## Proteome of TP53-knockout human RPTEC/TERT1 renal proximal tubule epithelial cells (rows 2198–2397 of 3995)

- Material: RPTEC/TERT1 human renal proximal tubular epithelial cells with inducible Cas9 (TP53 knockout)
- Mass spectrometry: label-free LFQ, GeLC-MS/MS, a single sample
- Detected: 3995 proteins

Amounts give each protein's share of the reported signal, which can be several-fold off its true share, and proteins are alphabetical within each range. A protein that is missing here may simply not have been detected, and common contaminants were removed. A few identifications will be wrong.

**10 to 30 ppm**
{"gene": "AAAS", "protein id": "Q9NRG9"}
{"gene": "ACTR1B", "protein id": "P42025"}
{"gene": "ACY1", "protein id": "Q03154"}
{"gene": "ADI1", "protein id": "Q9BV57"}
{"gene": "AGL", "protein id": "P35573"}
{"gene": "AGO2", "protein id": "Q9UKV8"}
{"gene": "AHCTF1", "protein id": "Q8WYP5"}
{"gene": "AP1G2", "protein id": "O75843"}
{"gene": "AP3M1/AP3M2", "protein id": "Q9Y2T2"}
{"gene": "AQR", "protein id": "O60306"}
{"gene": "ARFGAP2", "protein id": "Q8N6H7"}
{"gene": "ARFGEF1", "protein id": "Q9Y6D6"}
{"gene": "ARFIP1", "protein id": "P53367"}
{"gene": "ARHGAP17", "protein id": "Q68EM7"}
{"gene": "ASPSCR1", "protein id": "Q9BZE9"}
{"gene": "ATP13A1", "protein id": "Q9HD20"}
{"gene": "ATP5F1EP2/ATP5F1E", "protein id": "Q5VTU8"}
{"gene": "BCAP29", "protein id": "Q9UHQ4"}
{"gene": "BCAR1", "protein id": "P56945"}
{"gene": "BRD4", "protein id": "O60885"}
{"gene": "BRK1", "protein id": "Q8WUW1"}
{"gene": "BROX", "protein id": "Q5VW32"}
{"gene": "CARMIL1", "protein id": "Q5VZK9"}
{"gene": "CAV2", "protein id": "P51636"}
{"gene": "CLPTM1", "protein id": "O96005"}
{"gene": "CMAS", "protein id": "Q8NFW8"}
{"gene": "CMC1", "protein id": "Q7Z7K0"}
{"gene": "CNOT9", "protein id": "Q92600"}
{"gene": "CNPY3", "protein id": "Q9BT09"}
{"gene": "COPG2", "protein id": "Q9UBF2"}
{"gene": "COPS7A", "protein id": "Q9UBW8"}
{"gene": "CPM", "protein id": "P14384"}
{"gene": "CPSF3", "protein id": "Q9UKF6"}
{"gene": "CSNK1A1/CSNK1A1L", "protein id": "P48729"}
{"gene": "CST3", "protein id": "P01034"}
{"gene": "CSTF3", "protein id": "Q12996"}
{"gene": "CTBP1", "protein id": "Q13363"}
{"gene": "CWC15", "protein id": "Q9P013"}
{"gene": "DDX20", "protein id": "Q9UHI6"}
{"gene": "DGKA", "protein id": "P23743"}
{"gene": "DHRS7", "protein id": "Q9Y394"}
{"gene": "DPM3", "protein id": "Q9P2X0"}
{"gene": "DR1", "protein id": "Q01658"}
{"gene": "ECI1", "protein id": "P42126"}
{"gene": "EIF2B2", "protein id": "P49770"}
{"gene": "EIF2B4", "protein id": "Q9UI10"}
{"gene": "EIF2B5", "protein id": "Q13144"}
{"gene": "ELMO2", "protein id": "Q96JJ3"}
{"gene": "ELOA", "protein id": "Q14241"}
{"gene": "EMC2", "protein id": "Q15006"}
{"gene": "EML4", "protein id": "Q9HC35"}
{"gene": "EXOC1", "protein id": "Q9NV70"}
{"gene": "EXOC2", "protein id": "Q96KP1"}
{"gene": "EXOC8", "protein id": "Q8IYI6"}
{"gene": "EXOSC7", "protein id": "Q15024"}
{"gene": "FAM107B", "protein id": "Q9H098"}
{"gene": "FAR1", "protein id": "Q8WVX9"}
{"gene": "FARP1", "protein id": "Q9Y4F1"}
{"gene": "FHL3", "protein id": "Q13643"}
{"gene": "FIP1L1", "protein id": "Q6UN15"}
{"gene": "FNDC3B", "protein id": "Q53EP0"}
{"gene": "FYCO1", "protein id": "Q9BQS8"}
{"gene": "GAA", "protein id": "P10253"}
{"gene": "GATAD2B", "protein id": "Q8WXI9"}
{"gene": "GGT1/GGT3P/GGT2P/…", "protein id": "P19440"}
{"gene": "GNPNAT1", "protein id": "Q96EK6"}
{"gene": "GOPC", "protein id": "Q9HD26"}
{"gene": "GPHN", "protein id": "Q9NQX3"}
{"gene": "GRN", "protein id": "P28799"}
{"gene": "GUSB", "protein id": "P08236"}
{"gene": "HEATR1", "protein id": "Q9H583"}
{"gene": "HMGCL/HMGCLL1", "protein id": "P35914"}
{"gene": "HPCAL1/HPCA/NCALD", "protein id": "P37235"}
{"gene": "HRAS", "protein id": "P01112"}
{"gene": "IDH3B", "protein id": "O43837"}
{"gene": "ILKAP", "protein id": "Q9H0C8"}
{"gene": "INA/NEFM", "protein id": "Q16352"}
{"gene": "IRF2BP2", "protein id": "Q7Z5L9"}
{"gene": "KIF15", "protein id": "Q9NS87"}
{"gene": "LAMTOR3", "protein id": "Q9UHA4"}
{"gene": "LAS1L", "protein id": "Q9Y4W2"}
{"gene": "LIG3", "protein id": "P49916"}
{"gene": "LIN7C", "protein id": "Q9NUP9"}
{"gene": "LLGL1", "protein id": "Q15334"}
{"gene": "LMO7", "protein id": "Q8WWI1"}
{"gene": "LNPEP", "protein id": "Q9UIQ6"}
{"gene": "MAD1L1", "protein id": "Q9Y6D9"}
{"gene": "MAPK3", "protein id": "P27361"}
{"gene": "MBOAT7", "protein id": "Q96N66"}
{"gene": "MEMO1", "protein id": "Q9Y316"}
{"gene": "MGST3", "protein id": "O14880"}
{"gene": "MMAB", "protein id": "Q96EY8"}
{"gene": "MMGT1", "protein id": "Q8N4V1"}
{"gene": "MPHOSPH10", "protein id": "O00566"}
{"gene": "MRPL1", "protein id": "Q9BYD6"}
{"gene": "MRPL19", "protein id": "P49406"}
{"gene": "MRPL3", "protein id": "P09001"}
{"gene": "MRPL50", "protein id": "Q8N5N7"}
{"gene": "MRPS2", "protein id": "Q9Y399"}
{"gene": "MRPS28", "protein id": "Q9Y2Q9"}
{"gene": "MRPS7", "protein id": "Q9Y2R9"}
{"gene": "MTHFD2", "protein id": "P13995"}
{"gene": "MTX1", "protein id": "Q13505"}
{"gene": "MYADM", "protein id": "Q96S97"}
{"gene": "MYCBP", "protein id": "Q99417"}
{"gene": "NAPG", "protein id": "Q99747"}
{"gene": "NCOA5", "protein id": "Q9HCD5"}
{"gene": "NCOR2", "protein id": "Q9Y618"}
{"gene": "NCSTN", "protein id": "Q92542"}
{"gene": "NDUFS4", "protein id": "O43181"}
{"gene": "NDUFS7", "protein id": "O75251"}
{"gene": "NOB1", "protein id": "Q9ULX3"}
{"gene": "NOSIP", "protein id": "Q9Y314"}
{"gene": "NPLOC4", "protein id": "Q8TAT6"}
{"gene": "NUCKS1", "protein id": "Q9H1E3"}
{"gene": "PANK4", "protein id": "Q9NVE7"}
{"gene": "PATL1", "protein id": "Q86TB9"}
{"gene": "PBRM1", "protein id": "Q86U86"}
{"gene": "PDCL3", "protein id": "Q9H2J4"}
{"gene": "PDE12", "protein id": "Q6L8Q7"}
{"gene": "PDLIM3", "protein id": "Q53GG5"}
{"gene": "PITPNA", "protein id": "Q00169"}
{"gene": "PMPCA", "protein id": "Q10713"}
{"gene": "POFUT1", "protein id": "Q9H488"}
{"gene": "POLDIP2", "protein id": "Q9Y2S7"}
{"gene": "PPIL3", "protein id": "Q9H2H8"}
{"gene": "PPP1R12C", "protein id": "Q9BZL4"}
{"gene": "PPP1R21", "protein id": "Q6ZMI0"}
{"gene": "PPP1R2B/PPP1R2", "protein id": "Q6NXS1"}
{"gene": "PPP1R9B", "protein id": "Q96SB3"}
{"gene": "PPP2R5D", "protein id": "Q14738"}
{"gene": "PPP4C", "protein id": "P60510"}
{"gene": "PPP6R1", "protein id": "Q9UPN7"}
{"gene": "PSMG1", "protein id": "O95456"}
{"gene": "PSMG2", "protein id": "Q969U7"}
{"gene": "PTER", "protein id": "Q96BW5"}
{"gene": "PTRH2", "protein id": "Q9Y3E5"}
{"gene": "PUM3", "protein id": "Q15397"}
{"gene": "PUS7", "protein id": "Q96PZ0"}
{"gene": "PVR", "protein id": "P15151"}
{"gene": "PWP2", "protein id": "Q15269"}
{"gene": "PXDN", "protein id": "Q92626"}
{"gene": "QSOX2", "protein id": "Q6ZRP7"}
{"gene": "RAB35/RAB30/RAB37", "protein id": "Q15286"}
{"gene": "RABGGTB", "protein id": "P53611"}
{"gene": "RABL6", "protein id": "Q3YEC7"}
{"gene": "RACGAP1", "protein id": "Q9H0H5"}
{"gene": "RASA1", "protein id": "P20936"}
{"gene": "RDH11", "protein id": "Q8TC12"}
{"gene": "RELA", "protein id": "Q04206"}
{"gene": "RFC5", "protein id": "P40937"}
{"gene": "RNF40", "protein id": "O75150"}
{"gene": "RPA3", "protein id": "P35244"}
{"gene": "RPL37A/RPL37AP8", "protein id": "P61513"}
{"gene": "RRS1", "protein id": "Q15050"}
{"gene": "SACM1L", "protein id": "Q9NTJ5"}
{"gene": "SCAMP1", "protein id": "O15126"}
{"gene": "SEPHS1", "protein id": "P49903"}
{"gene": "SETD1A", "protein id": "O15047"}
{"gene": "SF3A2", "protein id": "Q15428"}
{"gene": "SGPL1", "protein id": "O95470"}
{"gene": "SLC12A4/SLC12A6", "protein id": "Q9UP95"}
{"gene": "SMAD2", "protein id": "Q15796"}
{"gene": "SMARCC1", "protein id": "Q92922"}
{"gene": "SNAP29", "protein id": "O95721"}
{"gene": "SPDL1", "protein id": "Q96EA4"}
{"gene": "SPECC1", "protein id": "Q5M775"}
{"gene": "STAMBP", "protein id": "O95630"}
{"gene": "STT3B", "protein id": "Q8TCJ2"}
{"gene": "STXBP2", "protein id": "Q15833"}
{"gene": "SYMPK", "protein id": "Q92797"}
{"gene": "TAP2/ABCB10", "protein id": "Q03519"}
{"gene": "TBC1D10B", "protein id": "Q4KMP7"}
{"gene": "TBCE", "protein id": "Q15813"}
{"gene": "TBK1", "protein id": "Q9UHD2"}
{"gene": "TBL3", "protein id": "Q12788"}
{"gene": "TBRG4", "protein id": "Q969Z0"}
{"gene": "TFPI2", "protein id": "P48307"}
{"gene": "THOC2", "protein id": "Q8NI27"}
{"gene": "TMCO1", "protein id": "Q9UM00"}
{"gene": "TMED2", "protein id": "Q15363"}
{"gene": "TNFAIP2", "protein id": "Q03169"}
{"gene": "TNS3", "protein id": "Q68CZ2"}
{"gene": "TOR1AIP2", "protein id": "Q8NFQ8"}
{"gene": "TP53BP2", "protein id": "Q13625"}
{"gene": "TRIM56", "protein id": "Q9BRZ2"}
{"gene": "TRIP10", "protein id": "Q15642"}
{"gene": "TSPYL1", "protein id": "Q9H0U9"}
{"gene": "UBAP2", "protein id": "Q5T6F2"}
{"gene": "UBASH3B", "protein id": "Q8TF42"}
{"gene": "UBE2L6", "protein id": "O14933"}
{"gene": "USP47", "protein id": "Q96K76"}
{"gene": "VPS25", "protein id": "Q9BRG1"}
{"gene": "WDR18", "protein id": "Q9BV38"}
{"gene": "WDR3", "protein id": "Q9UNX4"}
{"gene": "WDR70", "protein id": "Q9NW82"}
{"gene": "WDR91", "protein id": "A4D1P6"}
{"gene": "XPO5", "protein id": "Q9HAV4"}
{"gene": "ZCCHC8", "protein id": "Q6NZY4"}
{"gene": "ZFPL1", "protein id": "O95159"}